## Eml4 – Echinoderm microtubule-associated protein-like 4 in Mus musculus [Q3UMY5] (entries 1 to 156 of 313)

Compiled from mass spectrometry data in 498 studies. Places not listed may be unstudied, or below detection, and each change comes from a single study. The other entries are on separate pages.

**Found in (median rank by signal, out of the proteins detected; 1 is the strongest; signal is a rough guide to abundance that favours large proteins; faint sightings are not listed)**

* B cells  no. 260 of 6000 (3 studies, 250 to 760)
* MH22a cells  no. 380 of 6300 (1 study)
* spleen B cells  no. 390 of 5900 (2 studies, 360 to 420)
* blood myeloid cells  no. 400 of 6000 (1 study)
* embryo head  no. 560 of 7400 (1 study)
* blood progenitor cells  no. 660 of 8300 (1 study)
* lymph node T cells  no. 660 of 7000 (1 study)
* activated B cells  no. 700 of 7800 (2 studies, 650 to 760)
* liver sinusoidal endothelial cells  no. 650 of 6500 (1 study)
* spermatogonia  no. 730 of 5900 (2 studies, 650 to 800)
* peritoneal mast cells  no. 650 of 4700 (1 study)
* T-cell blasts  no. 630 of 4100 (1 study)
* MutuDC cells  no. 820 of 6400 (1 study)
* activated CD4+ T cells  no. 720 of 4600 (2 studies, 540 to 910)
* small intestine epithelium  no. 730 of 4200 (2 studies, 520 to 940)
* naive CD4+ T cells  no. 700 of 3800 (3 studies, 430 to 1200)
* liver endothelial cells  no. 740 of 4100 (1 study)
* intestinal organoids  no. 800 of 4600 (3 studies, 590 to 840)
* marginal zone B cells  no. 850 of 4900 (1 study)
* splenic marginal zone B cells  no. 850 of 4900 (1 study)
* CGR8 cells  no. 980 of 6000 (1 study)
* E0771 cells  no. 1000 of 6000 (1 study)
* γδT17 cells  no. 1100 of 6100 (1 study)
* N9 microglia  no. 1100 of 6300 (1 study)
* Hoxb8 progenitor cells  no. 940 of 4800 (1 study)
* NSC-34 cells  no. 1100 of 6300 (1 study)
* ileum  no. 880 of 3800 (2 studies, 810 to 960)
* small intestine  no. 1100 of 6000 (2 studies)
* somites  no. 1200 of 7500 (1 study)
* cortical astrocytes  no. 1200 of 6500 (1 study)
* posterior presomitic mesoderm  no. 1200 of 7400 (1 study)
* anterior presomitic mesoderm  no. 1300 of 7500 (1 study)
* AML cells  no. 1100 of 5600 (1 study)
* Paneth cells  no. 990 of 4600 (1 study)
* kidney glomerulus  no. 1400 of 8800 (1 study)
* Paneth cells (Mus musculus with Salmonella enterica)  no. 1000 of 4600 (1 study)
* spleen  no. 1200 of 6300 (12 studies, middle half 870 to 1800)
* distal colon  no. 1200 of 6000 (1 study)
* head  no. 1100 of 5800 (1 study)
* proximal colon  no. 1200 of 5900 (1 study)
* spinal cord macrophages  no. 1400 of 8400 (1 study)
* natural killer cells  no. 1100 of 4600 (1 study)
* glomeruli  no. 1600 of 9700 (1 study)
* lung adenocarcinoma cells  no. 1200 of 5500 (1 study)
* spermatocytes  no. 1400 of 7000 (1 study)
* LLC cells  no. 1200 of 5500 (1 study)
* Ba/F3 cells  no. 1200 of 4900 (3 studies, 1100 to 1600)
* peritoneal exudate cells  no. 1100 of 4700 (1 study)
* colon (Mus musculus with Citrobacter rodentium)  no. 1100 of 4700 (1 study)
* neocortex  no. 1200 of 5100 (1 study)
* retinal progenitor cells  no. 1200 of 4700 (1 study)
* large intestine  no. 1500 of 7300 (1 study)
* neural progenitor cells  no. 1200 of 4600 (2 studies, 970 to 1400)
* bone marrow pro/pre-B cells  no. 1100 of 4200 (1 study)
* cardiac outflow tract  no. 1400 of 6200 (1 study)
* BMA3.1A7 cells  no. 1300 of 5500 (1 study)
* Hoxb8-FL cells  no. 900 of 2600 (1 study)
* neuroblastoma tumor  no. 1600 of 8200 (2 studies, 1500 to 1700)
* Th2 cells  no. 1500 of 7200 (2 studies, 1100 to 2000)
* gastruloids  no. 1300 of 5000 (1 study)
* intestinal crypts  no. 1100 of 3800 (2 studies)
* inhibitory forebrain neurons  no. 1100 of 3800 (1 study)
* Th17 cells  no. 1400 of 6000 (1 study)
* CD8+ T cells  no. 1500 of 6500 (14 studies, middle half 1100 to 2000)
* naive CD8+ T cells  no. 1300 of 4700 (2 studies, 1000 to 1600)
* colon epithelial cells  no. 1400 of 5800 (4 studies, 840 to 2400)
* thymus  no. 1700 of 7800 (3 studies, 1200 to 2400)
* preMegE bone marrow progenitors  no. 1200 of 4200 (1 study)
* intestine  no. 1500 of 6000 (4 studies, 980 to 2000)
* immortalized macrophages  no. 1400 of 4900 (1 study)
* mini-oocytes  no. 1500 of 6000 (1 study)
* microglia  no. 1500 of 6000 (9 studies, middle half 1300 to 1900)
* cortical GFP-negative cells  no. 1200 of 3900 (2 studies, 970 to 1500)
* tail tendon  no. 970 of 2300 (1 study)
* bone marrow  no. 1600 of 6200 (3 studies, 1600 to 3500)
* jejunum  no. 1500 of 5400 (3 studies, 700 to 2200)
* CD4+ T cells  no. 1700 of 7100 (7 studies, 660 to 2300)
* intestinal epithelial cells  no. 1700 of 7300 (1 study)
* lens  no. 1100 of 3100 (2 studies, 970 to 1300)
* bone marrow monocytes  no. 1300 of 4100 (1 study)
* MIN6 cells  no. 1900 of 8300 (1 study)
* cultured hippocampal neurons  no. 1400 of 4400 (1 study)
* cortical neurons (Mus musculus with West Nile virus)  no. 1400 of 4800 (1 study)
* midbrain  no. 1500 of 5100 (1 study)
* mast cells  no. 1700 of 6600 (1 study)
* hippocampal neurons  no. 1800 of 7300 (2 studies, 1700 to 2000)
* spinal cord neural stem cells  no. 1600 of 5400 (1 study)
* activated splenocytes  no. 1500 of 5000 (1 study)
* pluripotent stem cells  no. 1800 of 7000 (1 study)
* BV-2 cells  no. 1700 of 6000 (5 studies, 1000 to 2200)
* ML-1 cells  no. 1800 of 7000 (1 study)
* colon secretory progenitor cells  no. 740 of 1100 (1 study)
* RAW264.7 cells  no. 1600 of 5300 (3 studies, 1300 to 2000)
* CLU177 cells  no. 1400 of 4100 (1 study)
* embryonic stem cells  no. 1600 of 5000 (25 studies, middle half 1200 to 1900)
* B16-F10 cells  no. 1900 of 7400 (1 study)
* AML12 cells  no. 1400 of 4100 (3 studies, 1400 to 2400)
* lung  no. 1800 of 6300 (14 studies, middle half 1300 to 3000)
* pancreatic cancer organoids  no. 1700 of 5100 (1 study)
* glomerular endothelial cells  no. 1500 of 4000 (1 study)
* cortical neurons  no. 1700 of 5500 (7 studies, 1200 to 2200)
* cytotoxic T cells  no. 1900 of 6600 (5 studies, 1700 to 2200)
* pre-B cells  no. 1300 of 3000 (2 studies)
* stomach  no. 2100 of 7700 (3 studies, 1900 to 3100)
* pancreatic epithelial cells  no. 1700 of 5400 (1 study)
* embryonic cerebral cortex  no. 1900 of 6200 (2 studies, 1600 to 2200)
* cortical thymic epithelial cells  no. 1300 of 2900 (1 study)
* T cells  no. 1900 of 6100 (3 studies, 1500 to 2200)
* activated T cells  no. 1200 of 2300 (1 study)
* hepatocytes  no. 2100 of 7600 (3 studies, 1400 to 4300)
* mixed forebrain culture  no. 1400 of 3300 (1 study)
* colonic mucus  no. 960 of 1500 (1 study)
* iKras PDAC cells  no. 1800 of 5100 (1 study)
* NIH-3T3 cells  no. 2000 of 6200 (4 studies, 1400 to 3700)
* pancreatic cancer cells  no. 2100 of 7100 (1 study)
* colon crypt stem cells  no. 1000 of 1600 (1 study)
* colon enterocytes  no. 990 of 1500 (1 study)
* small cell lung cancer cells  no. 1900 of 5700 (1 study)
* bone marrow inflammatory monocytes  no. 2100 of 6700 (1 study)
* sperm  no. 1700 of 4200 (1 study)
* colon absorptive progenitor cells  no. 1000 of 1600 (1 study)
* testis  no. 2100 of 6600 (6 studies, 1500 to 3400)
* embryo  no. 1900 of 5400 (2 studies, 1400 to 2400)
* IMG microglial cells  no. 2300 of 7700 (2 studies, 1800 to 2800)
* lineage-negative bone marrow cells  no. 1600 of 4000 (1 study)
* colon epithelium (Mus musculus with Citrobacter rodentium)  no. 2100 of 6300 (1 study)
* neural stem cells  no. 2100 of 6500 (2 studies, 1300 to 2900)
* ovary  no. 2200 of 6900 (2 studies, 1400 to 3000)
* dorsal root ganglion  no. 2500 of 8800 (2 studies, 1500 to 3500)
* skin fibroblasts  no. 2000 of 5400 (1 study)
* immortalized bone marrow-derived macrophages  no. 1800 of 4400 (5 studies, 1600 to 2800)
* spinal cord stem cell cultures  no. 1900 of 4900 (1 study)
* fetal liver HSPCs  no. 1700 of 3800 (1 study)
* cerebellum  no. 2200 of 6600 (5 studies, 2100 to 3700)
* preosteoclasts  no. 2100 of 5600 (1 study)
* forearm bone  no. 2200 of 6400 (1 study)
* femur  no. 2200 of 6200 (1 study)
* induced regulatory T cells  no. 1700 of 3800 (1 study)
* glomerulus  no. 2200 of 6100 (3 studies, 1500 to 3000)
* fibroblasts  no. 2300 of 6400 (2 studies, 2000 to 2500)
* LM3 cells  no. 2200 of 5800 (1 study)
* pelvis  no. 2200 of 6100 (1 study)
* podocytes  no. 2100 of 5500 (2 studies, 1900 to 2400)
* back skin dermis  no. 1300 of 1900 (1 study)
* cortico-hippocampal neurons  no. 1800 of 3800 (1 study)
* Neuro-2a cells  no. 2500 of 7200 (2 studies, 1900 to 3100)
* oocytes  no. 1800 of 3600 (4 studies, 940 to 2200)
* forebrain  no. 2600 of 7600 (1 study)
* quadriceps muscle  no. 1900 of 4000 (1 study)
* mesangial cells  no. 1800 of 3500 (1 study)
* bEnd.3 cells  no. 2200 of 5300 (2 studies, 2000 to 2400)
* cecum  no. 2000 of 4200 (1 study)
* peritoneal macrophages  no. 2500 of 6800 (1 study)
* preCFU-E bone marrow progenitors  no. 2000 of 4400 (1 study)
* round spermatids  no. 2400 of 6100 (2 studies, 2000 to 2800)
* Hepa 1-6 cells  no. 2400 of 6100 (2 studies, 1900 to 2900)